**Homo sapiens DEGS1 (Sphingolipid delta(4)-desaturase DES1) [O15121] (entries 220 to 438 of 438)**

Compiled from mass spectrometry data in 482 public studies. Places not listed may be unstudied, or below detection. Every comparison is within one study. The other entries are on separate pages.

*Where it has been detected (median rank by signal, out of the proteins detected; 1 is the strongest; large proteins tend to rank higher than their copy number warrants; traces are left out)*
myocardium	#3800 of 6000 (1 study)
ME-1 cells	#3700 of 5800 (1 study)
Mono-Mac-6 cells	#3800 of 6000 (1 study)
ovarian tumor	#4300 of 7700 (2 studies, 4200 to 4300)
SK-MEL-2 cells	#4400 of 8000 (1 study)
U-937 cells	#3700 of 5800 (1 study)
LM3 cells	#3600 of 5300 (1 study)
iPSC-derived macrophages	#4200 of 7200 (2 studies, 3300 to 5100)
OV81.2 cells	#4200 of 7200 (1 study)
microglia	#4200 of 7200 (1 study)
BJ-5ta cells	#4000 of 6400 (1 study)
U251 cells	#4100 of 6600 (2 studies, 3400 to 4700)
Hs 578T cells	#3800 of 5800 (1 study)
LM2 cells	#4300 of 7400 (1 study)
WM239A cells	#4200 of 7200 (1 study)
DKFZ-BT40 cells	#3800 of 5600 (1 study)
MEG-01 cells	#4300 of 7300 (2 studies, 3700 to 4900)
ML-2 cells	#3800 of 5800 (1 study)
COR-L24 cells	#4700 of 8500 (1 study)
A549 cells (Homo sapiens with Influenza A virus)	#4300 of 7300 (2 studies, 3700 to 5000)
SW480 cells	#4700 of 8500 (3 studies, 3900 to 6000)
tumor pericytes	#3800 of 5600 (1 study)
pancreatic islets	#4300 of 6900 (1 study)
HAP1 cells	#4400 of 7200 (7 studies, 2000 to 5800)
bronchial epithelial cells (Homo sapiens with Severe acute respiratory syndrome-related coronavirus)	#3800 of 5400 (1 study)
OCI-AML5 cells	#3900 of 5900 (1 study)
RKO cells	#4400 of 7300 (2 studies, 4000 to 4800)
SK-MEL-147 cells	#4600 of 8000 (1 study)
cancer cell lines	#4300 of 6900 (2 studies, 3700 to 4900)
SKM-1 cells	#4000 of 6000 (1 study)
A375 cells	#4000 of 6100 (4 studies, 3700 to 4200)
HepG2 cells	#4400 of 7200 (11 studies, middle half 3500 to 4900)
pericytes (Homo sapiens with Human immunodeficiency virus 1 with Severe acute respiratory syndrome coronavirus 2)	#4200 of 6500 (1 study)
lentoid bodies	#4900 of 8700 (1 study)
RS4;11 cells	#4000 of 5800 (1 study)
GAMG cells	#4400 of 7000 (2 studies, 4000 to 4800)
TT cells	#4800 of 8100 (1 study)
iPSC-derived midbrain dopaminergic neurons	#4400 of 6800 (2 studies, 3900 to 4800)
LPS141 cells	#4800 of 8200 (1 study)
MDA-MB-468 cells	#5500 of 11000 (1 study)
OVCAR-3 cells	#4900 of 8700 (2 studies, 3300 to 6600)
Jurkat cells	#4300 of 6500 (5 studies, 3000 to 6100)
cerebral cortex	#4200 of 6100 (2 studies, 3800 to 4500)
pericytes (Homo sapiens with Severe acute respiratory syndrome coronavirus 2)	#4300 of 6500 (1 study)
A431 cells	#4800 of 7900 (1 study)
intestinal organoid monolayers (Homo sapiens with microbial community)	#4300 of 6300 (1 study)
enteroids	#4300 of 6300 (1 study)
exocrine pancreas	#4400 of 6700 (1 study)
lymphoma cell lines	#5200 of 9100 (1 study)
MCF7 cells	#4800 of 7600 (5 studies, 4200 to 5300)
RD cells	#4800 of 7700 (2 studies, 3400 to 6200)
hESC-derived organoids	#4600 of 7200 (1 study)
prostate cancer cells	#5000 of 8400 (2 studies, 4300 to 5700)
K562 cells	#4800 of 7600 (6 studies, 3500 to 5600)
EA.hy926 cells	#4900 of 7900 (2 studies, 4200 to 5600)
Huh7 cells (Homo sapiens with MERS coronavirus)	#4600 of 6900 (1 study)
mobilized peripheral blood CD34+ cells	#5000 of 8300 (1 study)
SH-SY5Y cells	#4800 of 7500 (7 studies, 3000 to 6000)
valve interstitial cells	#4800 of 7600 (1 study)
embryoid bodies	#5400 of 9500 (1 study)
induced neurons	#4900 of 7600 (1 study)
gastric cancer cell lines	#4900 of 7500 (1 study)
leukemic stem/progenitor cells	#5000 of 7800 (1 study)
giant cell tumor of bone cells	#4700 of 7000 (1 study)
fibroblasts (Homo sapiens with Human betaherpesvirus 5)	#4800 of 6900 (1 study)
medulloblastoma	#4900 of 7200 (1 study)
melanoma cells	#5000 of 7400 (1 study)
MFM223 and MDA-MB-231 cells	#4800 of 6900 (1 study)
embryonic stem cells	#5300 of 8300 (2 studies, 4500 to 6000)
A-498 cells	#5100 of 7400 (1 study)
SW620 cells	#5000 of 7200 (1 study)
colorectal tumor	#5900 of 10000 (1 study)
OPM-2 cells	#5400 of 8100 (1 study)
pancreatic tumor	#5200 of 7600 (1 study)
lung	#5900 of 9800 (2 studies, 4900 to 7000)
MEL202 R625G-DEG cells	#5400 of 7900 (1 study)
KCNR cells	#5600 of 8700 (1 study)
Mast97 cells	#5700 of 8700 (1 study)
MAST109 cells	#5800 of 8700 (1 study)
SNU-C5 cells (Homo sapiens with Escherichia coli)	#6300 of 9100 (1 study)

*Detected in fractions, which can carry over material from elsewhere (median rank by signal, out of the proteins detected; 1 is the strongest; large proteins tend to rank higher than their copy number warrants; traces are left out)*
T47D cells, mitochondria	#260 of 2100 (1 study)
MDA-MB-231 cells, mitochondria	#280 of 2100 (1 study)
P493-6 cells, membranes	#370 of 2700 (1 study)
MCF-12F cells, mitochondria	#370 of 2100 (1 study)
SK-N-BE(2)-C cells, plasma membrane	#580 of 4900 (1 study)
SHEP21N cells, membranes	#500 of 3200 (1 study)
HEK293T cells, mitochondria	#480 of 2900 (1 study)
MRC-5 cells, membranes	#580 of 2800 (1 study)
SH-SY5Y cells, plasma membrane	#840 of 4600 (1 study)
NB-EBC1 cells, plasma membrane	#900 of 5000 (1 study)
SK-N-AS cells, plasma membrane	#860 of 4400 (1 study)
IMR-5 cells, plasma membrane	#1000 of 4500 (1 study)
NLF cells, plasma membrane	#1100 of 4300 (1 study)
brain white matter, myelin	#1200 of 4600 (1 study)
NBL-S cells, plasma membrane	#1200 of 4800 (1 study)
neuroblastoma xenograft, plasma membrane	#1200 of 4400 (1 study)
glioblastoma cells, mitochondria-associated membranes	#1600 of 7500 (1 study)
rhabdomyosarcoma cells, membranes	#1300 of 4500 (1 study)
NGP cells, plasma membrane	#1500 of 5500 (1 study)

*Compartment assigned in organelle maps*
endoplasmic reticulum	Flp-In 293 cells, MRC-5 cells, fibroblasts, HEK293 cells, SGBS adipocytes, THP-1 cells, iNeurons, CFBE41o- cells

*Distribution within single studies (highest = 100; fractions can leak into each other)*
central nervous system cancer cell lines 100, pleura cancer cell lines 90, kidney cancer cell lines 88, soft tissue cancer cell lines 84, down to large intestine cancer cell lines 31
BT-549 cells 100, HCC1569 cells 68, HCC70 cells 65, HCC1954 cells 59, down to MCF7 cells 36
HL-60 cells 100, KG-1 cells 75, MOLM-13 cells 64, THP-1 cells 55, down to HEL92.1.7 cells 20
iPSC-derived endothelial cells 100, HUVEC 95, induced pluripotent stem cells 24
HEK293T cells 100, SK-N-AS cells 85, CAL-33 cells 56, Jurkat cells 33
NCI-H1975 cells 100, NCI-H2030 cells 89, BLM cells 79, SK-MEL-2 cells 76, down to MCF7 cells 15
HLF cells 100, SNU-182 cells 72, PLC/PRF/5 cells 54, HLE cells 48, down to HepG2 cells 19
astrocytes 100, GIN31 cells 85, GIN8 cells 59, GIN28 cells 36
GIN31 cells membranes 100, GIN8 cells membranes 78, astrocytes membranes 78, GIN28 cells membranes 34
OVSAHO cells 100, KURAMOCHI cells 57, CaOV3 cells 50, A2780 cells 38, down to ES-2 cells 24
fractions of HEK293T cells: REEP5-positive ER membrane vesicles 100, microsomes 17, whole 9
fractions of MDA-MB-231 cells: motile vesicles 100, blebbisomes 63, large extracellular vesicles 50, small extracellular vesicles 4

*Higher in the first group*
22Rv1 prostate cancer cells vs benign RWPE-1 cells, both in MEM — human 22Rv1 prostate cancer cells vs human RWPE-1 benign prostate epithelial cells — 1.7-fold (n=3)
riboflavin-deficient vs 1 µM riboflavin medium, 144 h — human A375 melanoma cells — 2.1-fold (n=5)
BRAF-inhibitor-resistant A375R vs parental A375, both DMSO-treated — BRAF-inhibitor-resistant human A375R melanoma cells selected with PLX4032 vs human A375 melanoma cells — 2.1-fold (n=4)
nsp15 H235A EndoU mutant vs wild-type SARS-CoV-2 (72 h) — human stem cell-derived lung alveolar type II epithelial cells — 2.1-fold (n=3)
nsp15 K290A EndoU mutant vs wild-type SARS-CoV-2 (72 h) — human stem cell-derived lung alveolar type II epithelial cells — 2.5-fold (n=3)
osteogenic induction for 14 days vs growth medium (day 0), mock control cells — human ASC/TERT1 adipose-derived mesenchymal stem cells carrying an empty vector — 4.8-fold (n=3)
EBV infection (4 days) vs uninfected — primary B cells isolated from human peripheral blood and cultured — 1.9-fold (n=3)
EBV infection (7 days) vs uninfected — primary B cells isolated from human peripheral blood and cultured — 2.1-fold (n=3)
EBV infection (14 days) vs uninfected — primary B cells isolated from human peripheral blood and cultured — 2.4-fold (n=3)
development group (neonates and infants) vs children and adults — brain microvessels isolated from post-mortem human cortex — 2-fold (n=10)
L444P GCase overexpression vs empty vector — human Flp-In T-REx HEK293 cells inducibly expressing V5-FLAG-tagged GCase or empty vector — 1.4-fold (n=2)
AOX expression in COX6B1 knockout vs COX6B1 knockout — human HEK293 cells — 1.6-fold (n=3)
MG132 vs DMSO in complete medium — human HEK293T cells — 4.5-fold (n=4)
HCMV infection (72 h) vs mock, in wild-type cells — human HFF-1 foreskin fibroblasts — 1.9-fold (n=4)
RSL3 vs vehicle (DMSO) — human HT-1080 fibrosarcoma cells — 1.7-fold (n=3)
Inflachromene (5 days) vs untreated — proliferative early-passage human IMR90 lung fibroblasts — 2.5-fold (n=3)
induced hepatocytes vs iPSCs, both control — induced hepatocytes differentiated from human iPSCs in culture vs human induced pluripotent stem cells — 2.6-fold (n=5)
iPSC-derived endothelial cells (day 21) vs undifferentiated iPSCs — human iPSC-derived endothelial cells vs human induced pluripotent stem cells — 4.2-fold (n=3)
day 17 of differentiation vs day 0 — human induced pluripotent stem cells differentiated into keratinocytes in culture — 2.7-fold (n=5)
day 3 vs day 0 of doxycycline-induced NGN3 differentiation — human NGN3-inducible iPSC-derived neurons (NGN3m line) differentiated in culture — 1.8-fold (n=3)
day 5 vs day 0 of doxycycline-induced NGN3 differentiation — human NGN3-inducible iPSC-derived neurons (NGN3m line) differentiated in culture — 2.2-fold (n=3)
day 11 of differentiation vs day 0 iPSCs — human Ff-I01 iPSCs differentiated into hepatocyte-like cells in 2D culture — 1.8-fold (n=3)
day 13 of differentiation vs day 0 iPSCs — human Ff-I01 iPSCs differentiated into hepatocyte-like cells in 2D culture — 2.3-fold (n=3)
day 17 of differentiation vs day 0 iPSCs — human Ff-I01 iPSCs differentiated into hepatocyte-like cells in 2D culture — 2.2-fold (n=2)
day 21 of differentiation vs day 0 iPSCs — human Ff-I01 iPSCs differentiated into hepatocyte-like cells in 2D culture — 1.8-fold (n=3)
ATP6V1E1 knockdown vs non-targeting control — lysosomes isolated by Lyso-IP from human K562 CRISPRi cells (total lysosomal extract) — 2-fold (n=3)
hepatocellular carcinoma tumor vs adjacent non-tumor tissue — liver tissue from patients with hepatocellular carcinoma — 1.7-fold (n=124)
LNCaP prostate cancer cells vs benign RWPE-1 cells, both in MEM — human LNCaP prostate cancer cells vs human RWPE-1 benign prostate epithelial cells — 3.6-fold (n=3)
10 nM R1881 vs ethanol vehicle — human LNCaP cells grown in charcoal-stripped serum medium — 2.9-fold (n=3)
CL1-5 cell line vs CL1-0 cell line — membrane proteins from human lung adenocarcinoma cell lines — 2.4-fold (n=3)
doxycycline-induced expanded PABPN1 (Ala16) vs vehicle — cytosolic fraction of human MB135 myoblasts with inducible PABPN1 Ala16 — 1.9-fold (n=3)
Melbourne Medium vs conventional DMEM, both in 2D culture — human MDA-MB-231 breast cancer cells — 3.4-fold (n=4)
RMC-7977 (168 h) vs DMSO — human PANC-1 pancreatic cancer cells — 1.9-fold (n=3)
sotorasib (3 days) vs DMSO — human pancreatic ductal adenocarcinoma cells — 1.5-fold (n=3)
sotorasib (5 days) vs DMSO — human pancreatic ductal adenocarcinoma cells — 1.6-fold (n=3)
PC3 prostate cancer cells vs benign RWPE-1 cells, both in MEM — human PC3 prostate cancer cells vs human RWPE-1 benign prostate epithelial cells — 2-fold (n=3)
day 18 vs day 0 of neuronal induction, 2D culture — human ReNcell neural stem cells differentiated into neurons — 1.3-fold (n=2)
palbociclib 6 days vs 2 days — human RPE1 cells arrested in G1 with palbociclib — 1.4-fold (n=3)
palbociclib alone (enlarged) vs palbociclib plus Torin1 for 6 days — human RPE1 cells arrested in G1 with palbociclib — 1.4-fold (n=3)
10 µM TBBPA vs DMSO (8 days) — in vitro differentiated human SGBS adipocytes — 2.1-fold (n=4)
differentiated vs undifferentiated, wild type — human SH-SY5Y neuroblastoma cells — 3.3-fold (n=3)
3D culture vs 2D culture — human SK-HEP-1 hepatocellular carcinoma cells — 1.9-fold (n=4)
FB23-2 (8 µM, 24 h) vs DMSO — patient-derived SU-DIPGXIII diffuse midline glioma cells — quantified only in FB23-2 (n=3)
hypoxia vs normoxia, both at pH 6.4 — human SW1222 colorectal cancer cells — 2.4-fold (n=3)
acidic pH 6.4 vs pH 7.4, both in hypoxia — human SW1222 colorectal cancer cells — 1.8-fold (n=3)
PMA-differentiated M0 macrophages vs undifferentiated THP-1 monocytes — PMA-differentiated human THP-1 macrophages vs human THP-1 cells — 1.8-fold (n=3)
prostratin vs untreated — human U1 promonocytic cells latently infected with HIV-1 — 1.6-fold (n=3)
temozolomide for 6 days vs untreated — human U251 glioblastoma cells under continuous temozolomide treatment — 1.7-fold (n=5)
temozolomide for 10 days vs untreated — human U251 glioblastoma cells under continuous temozolomide treatment — 1.8-fold (n=5)
EL133 vs Bardoxolone — human U2OS cells — 1.8-fold (n=4)
1 nM R1881 for 28 h vs DMSO — human VCaP prostate cancer cells after 2 days in hormone-deprived medium — 1.6-fold (n=3)

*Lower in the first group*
vemurafenib (24 h) vs untreated — human A375 melanoma cells — 1.7-fold (n=3)
CR-1-31-B (10 nM, 36 h) vs DMSO — BRAF-inhibitor-resistant human A375R melanoma cells selected with PLX4032 — 2.3-fold (n=4)
PRDX6 knockdown vs control siRNA — human A549 lung carcinoma cells — 1.8-fold (n=3)
doxycycline-induced EWSR1-ERG knockdown vs untreated — human CHLA-25 Ewing sarcoma cells with doxycycline-inducible EWSR1-ERG shRNA — 1.6-fold (n=3)
Torin vs DMSO — cultured human cells (FamC set) — 1.7-fold (n=4)
cysteine vs untreated — human cultured cells — 2.5-fold (n=3)
MRPS27 knockout vs wild type — human HEK293 cells — 1.6-fold (n=4)
sodium butyrate (0.5 mM, 5 days) vs undifferentiated — human HL-60 clone 15 cells — 1.7-fold (n=4)
sodium butyrate plus IL-5 (5 days) vs undifferentiated — human HL-60 clone 15 cells — 1.7-fold (n=4)
25 µM mitragynine (24 h) vs DMSO vehicle — human HT-29 colorectal adenocarcinoma cells — 2-fold (n=5)
day 1 vs day 0 of neuronal differentiation — H9 human embryonic stem cells differentiating into induced neurons by NGN2 induction — 1.5-fold (n=2)
day 2 vs day 0 of neuronal differentiation — H9 human embryonic stem cells differentiating into induced neurons by NGN2 induction — 2-fold (n=2)
day 4 vs day 0 of neuronal differentiation — H9 human embryonic stem cells differentiating into induced neurons by NGN2 induction — 3-fold (n=2)
day 6 vs day 0 of neuronal differentiation — H9 human embryonic stem cells differentiating into induced neurons by NGN2 induction — 2.9-fold (n=2); this study has 3 more such comparisons
day 7 of neuronal induction vs undifferentiated iPSCs — human iPSC-derived cells carrying doxycycline-inducible NGN2, cultured feeder-free — 1.7-fold (n=3)
day 14 of neuronal induction vs undifferentiated iPSCs — human iPSC-derived cells carrying doxycycline-inducible NGN2, cultured feeder-free — 1.7-fold (n=3)
iPSC 201B7 vs parental dermal fibroblasts — human induced pluripotent stem cells 201B7 vs human dermal fibroblasts HDF1388 in culture — 3.4-fold (n=3)
day 10 of neuronal differentiation vs undifferentiated iPSCs — human KOLF2.1J iPSCs differentiated into neurons in culture — 1.5-fold (n=5)
day 14 of neuronal differentiation vs undifferentiated iPSCs — human KOLF2.1J iPSCs differentiated into neurons in culture — 2.1-fold (n=5)
day 21 of neuronal differentiation vs undifferentiated iPSCs — human KOLF2.1J iPSCs differentiated into neurons in culture — 2.3-fold (n=5)
hepatocellular carcinoma vs intrahepatic cholangiocarcinoma on normal liver — fresh-frozen tumour tissue from patients with liver or bile duct cancers — 2.3-fold (n=6)
bicalutamide-resistant vs parental — human LNCaP prostate cancer cells grown as 3D organoids in matrix — 2.1-fold (n=4)
apalutamide-resistant vs parental — human LNCaP prostate cancer cells grown as 3D organoids in matrix — 6.5-fold (n=4)
compound T (48 h) vs DMSO — human LNCaP cells — 1.6-fold (n=3)
3T3-L1A-derived extracellular vesicles (2 µg/ml, 48 h) vs untreated — human MCF-7 breast cancer cells — 2.2-fold (n=9)
TR-57 (150 nM, 48 h) vs DMSO vehicle — human MDA-MB-231 triple-negative breast cancer cells — 2.9-fold (n=11)
radioresistant vs parental (radiosensitive) — human MDA-MB-231 triple-negative breast cancer cells — 1.7-fold (n=3)
CAF-induced MDSC vs immature dendritic cells — monocyte-derived myeloid cells from healthy human blood donors — quantified only in Immature DC (n=3)
IFN-γ (48 h) vs no IFN-γ, both with negative control siRNA — human NCI-H1944 lung adenocarcinoma cells — 1.3-fold (n=3)
CDS2 knockout vs control sgRNA — human NCI-H2030 lung cancer cells — 1.6-fold (n=4)
EZH2 inhibitor vs DMSO — human OCI-Ly18 diffuse large B cell lymphoma cells — 1.8-fold (n=4)
castration-resistant VCaP-CR vs hormone-naive VCaP tumours — orthotopic tumours from human VCaP prostate cancer cells grown in the prostate of male nude mice — 2.8-fold (n=3)
50 nM IMP1088 for 18 h vs DMSO — membrane protein fraction (Triton X-114 detergent phase) of human SHEP21N neuroblastoma cells — 1.5-fold (n=3)
SW620 vs SW480 cells — human SW620 colorectal adenocarcinoma cells vs human SW480 colorectal adenocarcinoma cells — 2.7-fold (n=3)
Bardoxolone vs DMSO — human U2OS cells — 1.7-fold (n=4)
TA shRNA knockdown vs no knockdown, both with doxycycline for 9 days — human WaGa Merkel cell carcinoma cells — quantified only in control (n=3)

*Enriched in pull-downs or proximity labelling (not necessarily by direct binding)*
FLAG-SPSB1 pull-down vs empty vector pull-down — anti-FLAG pull-downs from human 293FT cells — quantified only in SPSB1 bait (n=4)
TXNDC15-GFP pull-down vs control IP — GFP pull-downs from human cultured epithelial cells — 58-fold (n=2)
CD47 pull-down vs control vector — anti-HA pull-downs from human glioblastoma cells — 2.2-fold (n=3)
YnPal probe vs palmitic acid control — NeutrAvidin pull-downs of clicked lipid-probe-labelled proteins from human HEK293T cells — quantified only in YnPal wild type (n=2)
FAM134B BiCAP pull-down vs control vector pull-down — anti-GFP BiCAP pull-downs from human HEK293T cells co-expressing V1 and V2 constructs — 4.7-fold (n=3)
FAM134B BiCAP pull-down vs control vector pull-down, both with Torin 1 — anti-GFP BiCAP pull-downs from human HEK293T cells co-expressing V1 and V2 constructs — 11-fold (n=3)
SFB-FAM134B pull-down vs SFB-empty pull-down, both with non-targeting siRNA — pull-downs of SFB-tagged proteins from human HEK293T cells — quantified only in FAM134B NT (n=3)
FLAG-USP19 pull-down vs FLAG-MXRA8 pull-down — anti-FLAG pull-downs from human HEK293T cells — 3.2-fold (n=4)
ER-tag anti-HA IP vs control-tag IP — human HEK293T cells expressing EMC3-mScarlet epitope-tag constructs — 25-fold (n=3)
probe 2 vs Navtemadlin alone without probe — streptavidin-enriched proteins from human SJSA-1 cells photo-crosslinked with clickable probes — quantified only in Probe 2 (n=4)
GFP-FAM134B pull-down vs GFP alone — anti-GFP pull-downs from human U2OS cells — quantified only in FAM134B DMSO (n=3)

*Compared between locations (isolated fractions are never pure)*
cancer-associated fibroblasts vs cancer cell lines — Homo sapiens — 3-fold higher (n=3)
membrane/organelle fraction vs cytosol, resting cells — Homo sapiens CD4+ T cells — 3-fold higher (n=3)
nuclear fraction vs cytoplasmic fraction — Homo sapiens HEK293F cells — 2.5-fold lower (n=4)
hepatic stellate cells vs hepatocytes — Homo sapiens — 5-fold higher (n=3)
HepG2 cells vs PH5CH hepatocytes — Homo sapiens — 1.8-fold lower (n=3)
HUVECs vs iPSCs — Homo sapiens — 3.9-fold higher (n=3)
liver sinusoidal endothelial cells vs hepatocytes — Homo sapiens — 5.8-fold higher (n=3)
MoVes vs small EVs — extracellular vesicles from human MDA-MB-231 breast cancer cells — 26-fold higher (n=3)

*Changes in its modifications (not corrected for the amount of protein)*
K29 ubiquitination (GlyGly-Lys) (O15121): SARS-CoV-2 infection (24 h) vs mock — human A549-ACE2 cells — 2.2-fold higher (n=4)